Prkag1 5'-AMP-activated protein kinase subunit gamma-1, Rattus norvegicus

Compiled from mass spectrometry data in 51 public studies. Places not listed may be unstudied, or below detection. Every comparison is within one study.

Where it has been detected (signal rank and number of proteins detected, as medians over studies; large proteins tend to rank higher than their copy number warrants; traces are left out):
- heart left ventricle: no. 720 of 3300 (4 studies, 700 to 990)
- INS-1 832/13 cells: no. 790 of 3200 (1 study)
- right ventricle: no. 1100 of 5300 (1 study)
- lateral septum: no. 960 of 3800 (1 study)
- right atrium: no. 1200 of 5700 (1 study)
- INS-1E cells: no. 1300 of 6300 (2 studies, 1000 to 1600)
- left ventricle: no. 1300 of 5400 (1 study)
- left atrium: no. 1400 of 5600 (1 study)
- neurointermediate lobe of pituitary: no. 1700 of 7000 (1 study)
- muscle: no. 780 of 1400 (1 study)
- heart ventricle: no. 990 of 2100 (1 study)
- liver: no. 1400 of 3400 (9 studies, middle half 1000 to 1400)
- kidney tubules: no. 1900 of 5900 (1 study)
- trigeminal ganglion: no. 1700 of 4800 (1 study)
- skeletal muscle: no. 1000 of 1700 (1 study)
- PC12 cells: no. 1200 of 1900 (1 study)
- glomerulus: no. 2200 of 6200 (1 study)
- NR8383 cells: no. 2100 of 6000 (1 study)
- lung: no. 2200 of 6400 (2 studies, 1500 to 3000)
- heart: no. 1300 of 2100 (9 studies, middle half 850 to 1400)
- kidney: no. 1900 of 4000 (4 studies, 1200 to 3500)
- spinal cord: no. 2500 of 6200 (3 studies, 1900 to 3300)
- primary hepatocytes: no. 1500 of 2200 (1 study)
- primitive heart tube: no. 2800 of 7100 (1 study)
- cardiomyocytes: no. 2400 of 4000 (3 studies, 1800 to 2600)
- cultured neuronal cells: no. 3100 of 6300 (1 study)
- bone marrow mesenchymal stromal cells: no. 3300 of 7300 (1 study)
- heart primordium: no. 3400 of 7200 (1 study)
- astrocytes: no. 2400 of 3700 (1 study)
- submandibular gland: no. 3000 of 4700 (1 study)
- R28 cells: no. 2900 of 4200 (1 study)
- frontal cortex: no. 3900 of 6700 (1 study)
- cerebellar white matter: no. 3400 of 4900 (1 study)
- cerebellum molecular layer: no. 3600 of 5100 (1 study)

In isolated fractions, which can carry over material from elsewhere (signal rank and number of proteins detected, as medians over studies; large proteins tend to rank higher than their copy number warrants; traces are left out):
- INS-1E cells, cytoplasm: no. 1300 of 6800 (1 study)
- INS-1E cells, nucleus: no. 2100 of 9300 (1 study)
- INS-1E cells, membranes: no. 2200 of 9300 (1 study)

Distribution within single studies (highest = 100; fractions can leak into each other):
- tumor cell spheroids 100, angiotumoroids 51, microvascular fragment spheroids 46
- fractions of INS-1E cells: cytoplasm 100, whole 68, nucleus 54, membranes 42

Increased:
- ATG5 knockout vs wild type, in rat PC12 cells (total cell lysate): 1.5x (n=3)

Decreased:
- angiotumoroid (tumor cells plus microvascular fragments) vs tumor cell spheroid, in angiotumoroids of primary rat breast tumor cells co-cultured with adipose-derived microvascular fragments in low-attachment culture vs spheroids of primary rat breast tumor cells grown in low-attachment culture: 1.9x (n=4)
- Tbx18 transduction vs GFP transduction, in neonatal rat ventricular myocytes in culture: 1.4x (n=5)

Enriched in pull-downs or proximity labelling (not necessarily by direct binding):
- biotinylated (+H2O2) vs non-activated (-H2O2) Cavβ2b-APEX2 pull-down, in streptavidin pull-downs from adult rat cardiomyocytes expressing Cavβ2b-V5-APEX2, treated with biotin-phenol: quantified only in with H2O2 (n=3)

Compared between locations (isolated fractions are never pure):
- cardiac fibroblasts vs cardiomyocytes, in Rattus norvegicus: quantified only in cardiomyocytes (n=3)
- membrane fraction vs total lysate, in Rattus norvegicus INS-1E cells: 1.9x lower (n=3)
- skeletal muscle vs liver, both fresh frozen, in Rattus norvegicus: 3.3x higher (n=4)
- testis vs liver, both fresh frozen, in Rattus norvegicus: 5.2x lower (n=4)